## GNAI1 – Guanine nucleotide-binding protein G(i) subunit alpha-1, Bos taurus [P63097]

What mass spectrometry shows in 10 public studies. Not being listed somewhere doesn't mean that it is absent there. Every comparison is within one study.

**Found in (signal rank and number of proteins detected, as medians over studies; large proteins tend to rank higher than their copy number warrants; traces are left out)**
  cerebral cortex	#400 of 1200 (1 study)
  4-6 cell embryo	#490 of 1600 (1 study)
  8-12 cell embryo	#560 of 1600 (1 study)
  myoblasts	#1300 of 4800 (1 study)
  milk somatic cells	#840 of 1500 (1 study)
  granulosa cells	#1600 of 4100 (1 study)
  arcuate nucleus	#1600 of 4300 (1 study)
  rumen epithelium	#2000 of 3000 (1 study)

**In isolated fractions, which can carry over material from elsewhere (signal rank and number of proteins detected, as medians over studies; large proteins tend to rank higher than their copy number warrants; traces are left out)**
  rod outer segments, membranes	#330 of 2900 (1 study)
  liver, membranes	#240 of 1000 (1 study)
  uterine fluid, extracellular vesicles	#610 of 2100 (1 study)

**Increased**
  primary bovine myoblast lines derived from skeletal muscle and expanded in culture | conventional differentiation medium vs undifferentiated myoblasts in myoblast medium | 1.5x (n=2)